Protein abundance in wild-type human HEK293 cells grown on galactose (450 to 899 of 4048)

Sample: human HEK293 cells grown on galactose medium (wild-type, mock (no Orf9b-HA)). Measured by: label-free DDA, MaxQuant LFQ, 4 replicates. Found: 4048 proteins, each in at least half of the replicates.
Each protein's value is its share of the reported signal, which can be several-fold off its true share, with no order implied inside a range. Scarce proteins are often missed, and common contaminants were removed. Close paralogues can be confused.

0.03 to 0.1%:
3-ketoacyl-CoA thiolase, mitochondrial (ACAA2); Short/branched chain specific acyl-CoA dehydrogenase, mitochondrial (ACADSB); Apoptotic chromatin condensation inducer in the nucleus (ACIN1); Aconitate hydratase, mitochondrial (ACO2); Double-stranded RNA-specific adenosine deaminase (ADAR); Afadin (AFDN); Aminoacyl tRNA synthase complex-interacting multifunctional protein 2 (AIMP2); Succinate-semialdehyde dehydrogenase, mitochondrial (ALDH5A1); Alpha-aminoadipic semialdehyde dehydrogenase (ALDH7A1); Acidic leucine-rich nuclear phosphoprotein 32 family member B (ANP32B); DNA repair nuclease/redox regulator APEX1 (APEX1); Adipocyte plasma membrane-associated protein (APMAP); Rho GDP-dissociation inhibitor 1 (ARHGDIA); Actin-related protein 2/3 complex subunit 4 (ARPC4); Sodium/potassium-transporting ATPase subunit beta-3 (ATP1B3); ATP synthase F(0) complex subunit f, mitochondrial (ATP5MF); Beta-2-microglobulin (B2M); Calcyclin-binding protein (CACYBP).
F-actin-capping protein subunit alpha-1 (CAPZA1); Cell cycle and apoptosis regulator protein 2 (CCAR2); Coiled-coil domain-containing protein 86 (CCDC86); T-complex protein 1 subunit gamma (CCT3); T-complex protein 1 subunit delta (CCT4); T-complex protein 1 subunit epsilon (CCT5); T-complex protein 1 subunit eta (CCT7); Hsp90 co-chaperone Cdc37 (CDC37); Cell division control protein 42 homolog (CDC42); Cyclin-dependent kinase 1 (CDK1); Centromere protein V (CENPV); Chromatin target of PRMT1 protein (CHTOP); Creatine kinase U-type, mitochondrial (CKMT1A); ATP-dependent Clp protease proteolytic subunit, mitochondrial (CLPP); Clathrin heavy chain 1 (CLTC); Cytochrome c oxidase assembly factor 6 homolog (COA6); Coronin-1C (CORO1C); Cartilage-associated protein (CRTAP).
Cystatin-B (CSTB); Src substrate cortactin (CTTN); Cytochrome b5 type B (CYB5B); Cytochrome c (CYCS); DAZ-associated protein 1 (DAZAP1); Dolichyl-diphosphooligosaccharide--protein glycosyltransferase 48 kDa subunit (DDOST); D-dopachrome decarboxylase (DDT/DDTL); ATP-dependent RNA helicase DDX18 (DDX18); ATP-dependent RNA helicase DDX39A (DDX39A); ATP-dependent RNA helicase DDX3X (DDX3X/DDX3Y); ATP-dependent RNA helicase DDX50 (DDX50); Dihydrolipoyllysine-residue acetyltransferase component of pyruvate dehydrogenase complex, mitochondrial (DLAT); Dihydrolipoyllysine-residue succinyltransferase component of 2-oxoglutarate dehydrogenase complex, mitochondrial (DLST); DnaJ homolog subfamily B member 11 (DNAJB11); Delta(3,5)-Delta(2,4)-dienoyl-CoA isomerase, mitochondrial (ECH1); 116 kDa U5 small nuclear ribonucleoprotein component (EFTUD2); Eukaryotic translation initiation factor 2 subunit 1 (EIF2S1); Eukaryotic translation initiation factor 3 subunit I (EIF3I).
Eukaryotic translation initiation factor 4H (EIF4H); Elongin-B (ELOB); Elongin-C (ELOC); Emerin (EMD); Bifunctional glutamate/proline--tRNA ligase (EPRS1); Erlin-2 (ERLIN2); Endoplasmic reticulum resident protein 29 (ERP29); RNA-binding protein EWS (EWSR1); Ezrin (EZR); Protein FAM136A (FAM136A); NADPH:adrenodoxin oxidoreductase, mitochondrial (FDXR); Peptidyl-prolyl cis-trans isomerase FKBP1A (FKBP1A); Peptidyl-prolyl cis-trans isomerase FKBP2 (FKBP2); Filamin-A (FLNA); pre-rRNA 2'-O-ribose RNA methyltransferase FTSJ3 (FTSJ3); Far upstream element-binding protein 3 (FUBP3); Ras GTPase-activating protein-binding protein 1 (G3BP1); Trifunctional purine biosynthetic protein adenosine-3 (GART).
Glycine cleavage system H protein, mitochondrial (GCSH); Rab GDP dissociation inhibitor beta (GDI2); Alpha-galactosidase A (GLA); Guanine nucleotide-binding protein G(s) subunit alpha isoforms XLas (GNAS); Guanine nucleotide-binding protein-like 3 (GNL3); GrpE protein homolog 1, mitochondrial (GRPEL1); Eukaryotic peptide chain release factor GTP-binding subunit ERF3A (GSPT1); Histone H1.3 (H1-3); Histone H3.3 (H3-3A); Trifunctional enzyme subunit beta, mitochondrial (HADHB); Histone deacetylase 1 (HDAC1); Vigilin (HDLBP); HEAT repeat-containing protein 1 (HEATR1); Adenosine 5'-monophosphoramidase HINT2 (HINT2); HLA class I histocompatibility antigen, A alpha chain (HLA-A); Heterogeneous nuclear ribonucleoprotein H2 (HNRNPH2); Heterogeneous nuclear ribonucleoprotein U-like protein 1 (HNRNPUL1); Heterogeneous nuclear ribonucleoprotein U-like protein 2 (HNRNPUL2).
Heterochromatin protein 1-binding protein 3 (HP1BP3); Hypoxanthine-guanine phosphoribosyltransferase (HPRT1); Peroxisomal multifunctional enzyme type 2 (HSD17B4); Heat shock 70 kDa protein 4 (HSPA4); E3 ubiquitin-protein ligase HUWE1 (HUWE1); Isocitrate dehydrogenase [NAD] subunit beta, mitochondrial (IDH3B); Insulin-like growth factor 2 mRNA-binding protein 1 (IGF2BP1); Inosine-5'-monophosphate dehydrogenase 2 (IMPDH2); Importin-5 (IPO5); Insulin receptor substrate 4 (IRS4); Keratin, type I cytoskeletal 19 (KRT19); Kinectin (KTN1); Lysosome-associated membrane glycoprotein 2 (LAMP2); Mitochondrial proton/calcium exchanger protein (LETM1); Galectin-3-binding protein (LGALS3BP); Protein ERGIC-53 (LMAN1); Vesicular integral-membrane protein VIP36 (LMAN2); Cell growth-regulating nucleolar protein (LYAR).
Core histone macro-H2A.2 (MACROH2A2); Protein mago nashi homolog 2 (MAGOHB); Microtubule-associated protein 4 (MAP4); Mediator of DNA damage checkpoint protein 1 (MDC1); Malate dehydrogenase, cytoplasmic (MDH1); NAD-dependent malic enzyme, mitochondrial (ME2); Large ribosomal subunit protein uL4m (MRPL4); mRNA turnover protein 4 homolog (MRTO4); Cytochrome c oxidase subunit 1 (MT-CO1); C-1-tetrahydrofolate synthase, cytoplasmic (MTHFD1); Metaxin-2 (MTX2); Myeloid-derived growth factor (MYDGF); Myosin-9 (MYH9); Nascent polypeptide-associated complex subunit alpha, muscle-specific form (NACA); Nicotinamide phosphoribosyltransferase (NAMPT); RNA cytidine acetyltransferase (NAT10); NADH dehydrogenase [ubiquinone] 1 alpha subcomplex subunit 10, mitochondrial (NDUFA10); NADH dehydrogenase [ubiquinone] 1 alpha subcomplex subunit 13 (NDUFA13).
Cytochrome c oxidase subunit NDUFA4 (NDUFA4); NADH dehydrogenase [ubiquinone] 1 alpha subcomplex subunit 8 (NDUFA8); NADH dehydrogenase [ubiquinone] 1 alpha subcomplex subunit 9, mitochondrial (NDUFA9); NADH dehydrogenase [ubiquinone] 1 beta subcomplex subunit 11, mitochondrial (NDUFB11); NADH dehydrogenase [ubiquinone] 1 beta subcomplex subunit 9 (NDUFB9); NADH-ubiquinone oxidoreductase 75 kDa subunit, mitochondrial (NDUFS1); NADH dehydrogenase [ubiquinone] iron-sulfur protein 2, mitochondrial (NDUFS2); NADH dehydrogenase [ubiquinone] iron-sulfur protein 4, mitochondrial (NDUFS4); NADH dehydrogenase [ubiquinone] iron-sulfur protein 6, mitochondrial (NDUFS6); NADH dehydrogenase [ubiquinone] iron-sulfur protein 8, mitochondrial (NDUFS8); NADH dehydrogenase [ubiquinone] flavoprotein 1, mitochondrial (NDUFV1); NADH dehydrogenase [ubiquinone] flavoprotein 2, mitochondrial (NDUFV2); Protein Niban 2 (NIBAN2); MKI67 FHA domain-interacting nucleolar phosphoprotein (NIFK); 60S ribosome subunit biogenesis protein NIP7 homolog (NIP7); Nucleolar complex protein 2 homolog (NOC2L); Nucleolar complex protein 3 homolog (NOC3L); H/ACA ribonucleoprotein complex subunit 3 (NOP10).
Nucleoplasmin-3 (NPM3); Ribosome biogenesis protein NSA2 homolog (NSA2); Nuclear ubiquitous casein and cyclin-dependent kinase substrate 1 (NUCKS1); Acyl-coenzyme A diphosphatase NUDT19 (NUDT19); Cleavage and polyadenylation specificity factor subunit 5 (NUDT21); Nuclear mitotic apparatus protein 1 (NUMA1); Polyadenylate-binding protein 1 (PABPC1/PABPC3); Polyadenylate-binding protein 2 (PABPN1); Bifunctional phosphoribosylaminoimidazole carboxylase/phosphoribosylaminoimidazole succinocarboxamide synthetase (PAICS); Protein-L-isoaspartate(D-aspartate) O-methyltransferase (PCMT1); Pyruvate dehydrogenase E1 component subunit alpha, somatic form, mitochondrial (PDHA1); Pyruvate dehydrogenase E1 component subunit beta, mitochondrial (PDHB); Pescadillo homolog (PES1); Serine/threonine-protein phosphatase PGAM5, mitochondrial (PGAM5); 6-phosphogluconate dehydrogenase, decarboxylating (PGD); Proteolipid protein 2 (PLP2); Pinin (PNN); Purine nucleoside phosphorylase (PNP).
Inorganic pyrophosphatase (PPA1); Protein arginine N-methyltransferase 1 (PRMT1); Pre-mRNA-processing-splicing factor 8 (PRPF8); Proteasome subunit alpha type-1 (PSMA1); Proteasome subunit alpha type-2 (PSMA2); Proteasome subunit alpha type-4 (PSMA4); Proteasome subunit alpha type-5 (PSMA5); Proteasome subunit alpha type-6 (PSMA6); Proteasome subunit alpha type-7 (PSMA7); Proteasome subunit beta type-2 (PSMB2); Proteasome subunit beta type-6 (PSMB6); 26S proteasome non-ATPase regulatory subunit 11 (PSMD11); Paraspeckle component 1 (PSPC1); N-acetyltaurine hydrolase (PTER); Pyrroline-5-carboxylate reductase 2 (PYCR2); KH domain-containing RNA-binding protein QKI (QKI); Ras-related protein Rab-11B (RAB11B/RAB11A); Ras-related protein Rab-5C (RAB5C).
E3 SUMO-protein ligase RanBP2 (RANBP2); Ran GTPase-activating protein 1 (RANGAP1); Ribonucleoprotein PTB-binding 1 (RAVER1); Histone-binding protein RBBP7 (RBBP7); RNA-binding protein 39 (RBM39); Protein RCC2 (RCC2); Reticulocalbin-2 (RCN2); Transforming protein RhoA (RHOA); Replication protein A 70 kDa DNA-binding subunit (RPA1); Ribosomal protein uL30-like (RPL7L1); Small ribosomal subunit protein uS19 (RPS15); Small ribosomal subunit protein eS21 (RPS21); Small ribosomal subunit protein eS24 (RPS24); Small ribosomal subunit protein uS14 (RPS29); Ribosomal RNA processing protein 1 homolog A (RRP1); RRP15-like protein (RRP15); Ribosomal RNA processing protein 1 homolog B (RRP1B); Ribosome biogenesis regulatory protein homolog (RRS1).
Reticulon-3 (RTN3); Reticulon-4 (RTN4); RNA transcription, translation and transport factor protein (RTRAF); Sterol carrier protein 2 (SCP2); Succinate dehydrogenase [ubiquinone] iron-sulfur subunit, mitochondrial (SDHB); Vesicle-trafficking protein SEC22b (SEC22B); Protein transport protein Sec61 subunit alpha isoform 1 (SEC61A1); Protein transport protein Sec61 subunit beta (SEC61B); Splicing factor 3A subunit 1 (SF3A1); Splicing factor 3B subunit 3 (SF3B3); Monocarboxylate transporter 1 (SLC16A1); Solute carrier family 2, facilitated glucose transporter member 1 (SLC2A1); Sodium-coupled neutral amino acid symporter 2 (SLC38A2); Amino acid transporter heavy chain SLC3A2 (SLC3A2); SWI/SNF-related matrix-associated actin-dependent regulator of chromatin subfamily A member 5 (SMARCA5); Staphylococcal nuclease domain-containing protein 1 (SND1); U5 small nuclear ribonucleoprotein 200 kDa helicase (SNRNP200); U5 small nuclear ribonucleoprotein 40 kDa protein (SNRNP40).
U1 small nuclear ribonucleoprotein 70 kDa (SNRNP70); U1 small nuclear ribonucleoprotein A (SNRPA); U2 small nuclear ribonucleoprotein A' (SNRPA1); U2 small nuclear ribonucleoprotein B'' (SNRPB2); U1 small nuclear ribonucleoprotein C (SNRPC); Spectrin alpha chain, non-erythrocytic 1 (SPTAN1); Spectrin beta chain, non-erythrocytic 1 (SPTBN1); Serine/arginine-rich splicing factor 4 (SRSF4); Serine/arginine-rich splicing factor 6 (SRSF6); Translocon-associated protein subunit alpha (SSR1); Translocon-associated protein subunit delta (SSR4); Hsc70-interacting protein (ST13/ST13P5); Stomatin-like protein 2, mitochondrial (STOML2); Activated RNA polymerase II transcriptional coactivator p15 (SUB1); Small ubiquitin-related modifier 1 (SUMO1); Nesprin-1 (SYNE1); TATA-binding protein-associated factor 2N (TAF15); Threonine--tRNA ligase 1, cytoplasmic (TARS1).
Tubulin-specific chaperone A (TBCA); T-complex protein 1 subunit alpha (TCP1); Very-long-chain enoyl-CoA reductase (TECR); Mitochondrial import inner membrane translocase subunit TIM44 (TIMM44); Transmembrane emp24 domain-containing protein 2 (TMED2); Transmembrane protein 33 (TMEM33); Thymosin beta-10 (TMSB10); Thioredoxin-related transmembrane protein 1 (TMX1); Nucleoprotein TPR (TPR); Translationally-controlled tumor protein (TPT1); Elongation factor Ts, mitochondrial (TSFM); Tetraspanin-3 (TSPAN3); Tubulin alpha-1A chain (TUBA1A/TUBA3D/TUBA3C/…); Thioredoxin domain-containing protein 12 (TXNDC12); Thioredoxin reductase 2, mitochondrial (TXNRD2); U2 snRNP-associated SURP motif-containing protein (U2SURP); SUMO-conjugating enzyme UBC9 (UBE2I); Cytochrome b-c1 complex subunit 6, mitochondrial (UQCRH/UQCRHL).
Vinculin (VCL); Serine/threonine-protein kinase VRK1 (VRK1); WD repeat-containing protein 43 (WDR43); WD repeat-containing protein 75 (WDR75); Tyrosine--tRNA ligase, cytoplasmic (YARS1); 14-3-3 protein gamma (YWHAG).

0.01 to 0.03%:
Costars family protein ABRACL (ABRACL); Acetyl-CoA acetyltransferase, cytosolic (ACAT2); ATP-citrate synthase (ACLY); Acyl-coenzyme A thioesterase 1 (ACOT1); Actin-like protein 6A (ACTL6A); Actin-related protein 3 (ACTR3); Mitochondrial inner membrane m-AAA protease component AFG3L2 (AFG3L2); Aldehyde dehydrogenase X, mitochondrial (ALDH1B1).
AP-3 complex subunit beta-1 (AP3B1); Apoptosis inhibitor 5 (API5); ADP-ribosylation factor-like protein 6-interacting protein 1 (ARL6IP1); Outer mitochondrial transmembrane helix translocase (ATAD1); ATPase family AAA domain-containing protein 3B (ATAD3B); ATP synthase F(0) complex subunit e, mitochondrial (ATP5ME); ATP synthase F(0) complex subunit k, mitochondrial (ATP5MK); BAG family molecular chaperone regulator 2 (BAG2).
Brain acid soluble protein 1 (BASP1); Tyrosine-protein kinase BAZ1B (BAZ1B); Pre-mRNA-splicing factor SPF27 (BCAS2); Adenylyl cyclase-associated protein 1 (CAP1); Probable cysteine--tRNA ligase, mitochondrial (CARS2); Carbonyl reductase [NADPH] 1 (CBR1); PAT complex subunit CCDC47 (CCDC47); CD81 antigen (CD81).
Cell division cycle 5-like protein (CDC5L); Chromatin assembly factor 1 subunit A (CHAF1A); Chromodomain-helicase-DNA-binding protein 4 (CHD4); Cold-inducible RNA-binding protein (CIRBP); CDGSH iron-sulfur domain-containing protein 1 (CISD1); CDGSH iron-sulfur domain-containing protein 2 (CISD2); Chloride intracellular channel protein 1 (CLIC1); Cytochrome c oxidase assembly factor 3 homolog, mitochondrial (COA3).
Cytochrome c oxidase assembly factor 4 homolog, mitochondrial (COA4); Cleavage and polyadenylation specificity factor subunit 6 (CPSF6); Exportin-2 (CSE1L); Casein kinase II subunit beta (CSNK2B); Cathepsin D (CTSD); Cullin-4B (CUL4B); Aspartate--tRNA ligase, cytoplasmic (DARS1); Aspartate--tRNA ligase, mitochondrial (DARS2).
Acyl-CoA-binding protein (DBI); L-xylulose reductase (DCXR); DNA damage-binding protein 1 (DDB1); Probable ATP-dependent RNA helicase DDX27 (DDX27); Probable ATP-dependent RNA helicase DDX56 (DDX56); Diablo IAP-binding mitochondrial protein (DIABLO); DnaJ homolog subfamily A member 1 (DNAJA1); DnaJ homolog subfamily C member 8 (DNAJC8).
Deoxyuridine 5'-triphosphate nucleotidohydrolase, mitochondrial (DUT); Eukaryotic translation initiation factor 2 subunit 3 (EIF2S3/EIF2S3B); Eukaryotic translation initiation factor 3 subunit G (EIF3G); Eukaryotic translation initiation factor 3 subunit H (EIF3H); Eukaryotic translation initiation factor 4 gamma 1 (EIF4G1); Zinc phosphodiesterase ELAC protein 2 (ELAC2); Epoxide hydrolase 1 (EPHX1); Endoplasmic reticulum resident protein 44 (ERP44).
S-formylglutathione hydrolase (ESD); Extended synaptotagmin-1 (ESYT1); Exosome complex component RRP46 (EXOSC5); Protein FAM3C (FAM3C); Flap endonuclease 1 (FEN1); Fumarate hydratase, mitochondrial (FH); Far upstream element-binding protein 1 (FUBP1); Glutaredoxin-related protein 5, mitochondrial (GLRX5).
Nucleolar GTP-binding protein 2 (GNL2); G-rich sequence factor 1 (GRSF1); Glutamate-rich WD repeat-containing protein 1 (GRWD1); General transcription factor II-I (GTF2I); Isocitrate dehydrogenase [NAD] subunit gamma, mitochondrial (IDH3G); Integrator complex subunit 7 (INTS7); Isochorismatase domain-containing protein 2 (ISOC2); Integrin beta-1 (ITGB1).
Inositol 1,4,5-trisphosphate-gated calcium channel ITPR2 (ITPR2); Isovaleryl-CoA dehydrogenase, mitochondrial (IVD); Lysine--tRNA ligase (KARS1); Importin subunit alpha-1 (KPNA2); Protein LLP homolog (LLPH); Alpha-2-macroglobulin receptor-associated protein (LRPAP1); U6 snRNA-associated Sm-like protein LSm8 (LSM8); Putative RNA-binding protein Luc7-like 2 (LUC7L2).
Complex III assembly factor LYRM7 (LYRM7); MARCKS-related protein (MARCKSL1); Microsomal glutathione S-transferase 1 (MGST1); Malectin (MLEC); ER membrane protein complex subunit 5 (MMGT1); Large ribosomal subunit protein uL10m (MRPL10); Large ribosomal subunit protein mL46 (MRPL46); Large ribosomal subunit protein mL50 (MRPL50).
Small ribosomal subunit protein uS17m (MRPS17); Small ribosomal subunit protein mS22 (MRPS22); Small ribosomal subunit protein bS6m (MRPS6); Metastasis-associated protein MTA1 (MTA1); Mitochondrial amidoxime reducing component 2 (MTARC2); Protein LYRIC (MTDH); Bifunctional methylenetetrahydrofolate dehydrogenase/cyclohydrolase, mitochondrial (MTHFD2); Myosin-10 (MYH10).
Asparagine--tRNA ligase, cytoplasmic (NARS1); Nuclear autoantigenic sperm protein (NASP); Nuclear receptor corepressor 1 (NCOR1); NADH dehydrogenase [ubiquinone] 1 alpha subcomplex subunit 3 (NDUFA3); NADH dehydrogenase [ubiquinone] 1 alpha subcomplex assembly factor 4 (NDUFAF4); NADH dehydrogenase [ubiquinone] 1 beta subcomplex subunit 10 (NDUFB10); NADH dehydrogenase [ubiquinone] 1 beta subcomplex subunit 4 (NDUFB4); NADH dehydrogenase [ubiquinone] iron-sulfur protein 5 (NDUFS5).
Cysteine desulfurase (NFS1); NAD(P) transhydrogenase, mitochondrial (NNT); Nucleolar complex protein 4 homolog (NOC4L); Nucleolar protein 6 (NOL6); U3 small nucleolar RNA-associated protein NOL7 (NOL7); Ribosome biogenesis protein NOP53 (NOP53); Sterol-4-alpha-carboxylate 3-dehydrogenase, decarboxylating (NSDHL); Nuclear pore complex protein Nup205 (NUP205).
Nuclear pore complex protein Nup93 (NUP93); OCIA domain-containing protein 1 (OCIAD1); Polyadenylate-binding protein 4 (PABPC4); ATP-dependent 6-phosphofructokinase, liver type (PFKL); PHD finger-like domain-containing protein 5A (PHF5A); 5'-3' exonuclease PLD3 (PLD3); Pleiotropic regulator 1 (PLRG1); Mitochondrial-processing peptidase subunit alpha (PMPCA).
Mitochondrial-processing peptidase subunit beta (PMPCB); Polymerase delta-interacting protein 2 (POLDIP2); Polymerase delta-interacting protein 3 (POLDIP3); DNA-directed RNA polymerase II subunit RPB2 (POLR2B); Suppressor of SWI4 1 homolog (PPAN); Peptidyl-prolyl cis-trans isomerase-like 1 (PPIL1); Serine/threonine-protein phosphatase 2A catalytic subunit alpha isoform (PPP2CA); Serine/threonine-protein phosphatase 4 catalytic subunit (PPP4C).
Protein arginine N-methyltransferase 5 (PRMT5); Pre-mRNA-processing factor 6 (PRPF6); Ribose-phosphate pyrophosphokinase 1 (PRPS1); Phosphoserine aminotransferase (PSAT1); Proteasome subunit beta type-5 (PSMB5); Parathymosin (PTMS); Peptidyl-tRNA hydrolase 2, mitochondrial (PTRH2); Poly(U)-binding-splicing factor PUF60 (PUF60).
Periodic tryptophan protein 1 homolog (PWP1); Ras-related protein Rab-10 (RAB10); Ras-related protein Rab-2A (RAB2A); Ras-related C3 botulinum toxin substrate 1 (RAC1/RAC2); Rac GTPase-activating protein 1 (RACGAP1); RNA-binding protein 28 (RBM28); Retinol dehydrogenase 14 (RDH14); RNA-binding protein with serine-rich domain 1 (RNPS1).
Ribosome production factor 2 homolog (RPF2); Large ribosomal subunit protein eL36 (RPL36); Sorting and assembly machinery component 50 homolog (SAMM50); Small COPII coat GTPase SAR1A (SAR1A); Splicing factor 1 (SF1); Splicing factor 3A subunit 3 (SF3A3); Splicing factor 3B subunit 1 (SF3B1); Splicing factor 3B subunit 5 (SF3B5).
S-phase kinase-associated protein 1 (SKP1); Electrogenic aspartate/glutamate antiporter SLC25A13, mitochondrial (SLC25A13); WD40 repeat-containing protein SMU1 (SMU1); Protein SON (SON); Signal recognition particle receptor subunit beta (SRPRB); Serine/arginine repetitive matrix protein 2 (SRRM2); Lupus La protein (SSB); FACT complex subunit SSRP1 (SSRP1).
Dolichyl-diphosphooligosaccharide--protein glycosyltransferase subunit STT3A (STT3A); Syntaxin-7 (STX7); KICSTOR complex protein SZT2 (SZT2); Translational activator of cytochrome c oxidase 1 (TACO1); Transaldolase (TALDO1); Tubulin-folding cofactor B (TBCB); Transducin beta-like protein 3 (TBL3); Mitochondrial import inner membrane translocase subunit Tim8 A (TIMM8A).
Mitochondrial import inner membrane translocase subunit Tim9 (TIMM9); Transmembrane 9 superfamily member 3 (TM9SF3); Transmembrane emp24 domain-containing protein 7 (TMED7); Transmembrane emp24 domain-containing protein 9 (TMED9); Transmembrane protein 43 (TMEM43); Transformer-2 protein homolog alpha (TRA2A); Zinc finger protein RFP (TRIM27); SUMO-activating enzyme subunit 2 (UBA2).
Ubiquitin-conjugating enzyme E2 L3 (UBE2L3/UBE2L5); E3 ubiquitin-protein ligase UHRF1 (UHRF1); Ubiquinol-cytochrome c reductase complex assembly factor 6 (UQCC6); Cytochrome b-c1 complex subunit 9 (UQCR10); Cytochrome b-c1 complex subunit 8 (UQCRQ); U3 small nucleolar RNA-associated protein 18 homolog (UTP18); Vesicle-associated membrane protein 2 (VAMP2); WW domain-binding protein 11 (WBP11).
Ribosome biogenesis protein WDR12 (WDR12); WD repeat-containing protein 18 (WDR18); 5'-3' exoribonuclease 2 (XRN2); Tyrosine--tRNA ligase, mitochondrial (YARS2); Zinc finger CCCH domain-containing protein 14 (ZC3H14); CAAX prenyl protease 1 homolog (ZMPSTE24); BUB3-interacting and GLEBS motif-containing protein ZNF207 (ZNF207); DBIRD complex subunit ZNF326 (ZNF326).